## RPL19 Large ribosomal subunit protein eL19 in Bos taurus [Q3T0W9]

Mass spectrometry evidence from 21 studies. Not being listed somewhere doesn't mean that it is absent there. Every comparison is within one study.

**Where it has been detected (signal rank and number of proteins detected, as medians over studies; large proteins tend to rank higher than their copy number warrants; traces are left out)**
* MDBK cells: no. 97 of 3100 (1 study)
* MDBK cells (Bos taurus with Caprine alphaherpesvirus 1): no. 110 of 3100 (1 study)
* myoblasts: no. 160 of 4800 (1 study)
* granulosa cells: no. 200 of 4100 (1 study)
* submandibular gland: no. 190 of 3100 (1 study)
* cumulus cells: no. 250 of 2100 (1 study)
* soft palate epithelial cells (Bos taurus with Foot-and-mouth disease virus): no. 330 of 2400 (1 study)
* endometrial epithelial cells: no. 510 of 1700 (1 study)
* testis: no. 870 of 4400 (1 study)
* anterior pituitary: no. 880 of 3800 (1 study)
* blastocyst: no. 670 of 2200 (2 studies, 640 to 700)
* 4-6 cell embryo: no. 690 of 1600 (1 study)
* milk somatic cells: no. 680 of 1500 (1 study)
* kidney: no. 1300 of 5200 (1 study)
* 8-12 cell embryo: no. 800 of 1600 (1 study)
* rumen epithelium: no. 1100 of 3000 (1 study)
* peripheral blood lymphocytes: no. 1100 of 1900 (1 study)
* embryo: no. 1200 of 1700 (1 study)
* arcuate nucleus: no. 2700 of 4300 (1 study)

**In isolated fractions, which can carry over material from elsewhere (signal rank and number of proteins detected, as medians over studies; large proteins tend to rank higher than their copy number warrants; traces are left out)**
* uterine fluid, extracellular vesicles: no. 230 of 2100 (1 study)
* heart, mitochondria: no. 410 of 3500 (1 study)
* rod outer segments, membranes: no. 730 of 2900 (1 study)

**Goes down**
* conventional differentiation medium vs undifferentiated myoblasts in myoblast medium, in primary bovine myoblast lines derived from skeletal muscle and expanded in culture: 1.7x (n=2)

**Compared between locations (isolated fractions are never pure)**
* outer cortex region 1 vs outer cortex region 2, in insoluble fraction of lens cortex fiber cells from bovine lenses: 4.7x higher (n=4)
* outer cortex region 1 vs outer cortex region 2, in soluble fraction of lens cortex fiber cells from bovine lenses: 8.6x higher (n=4)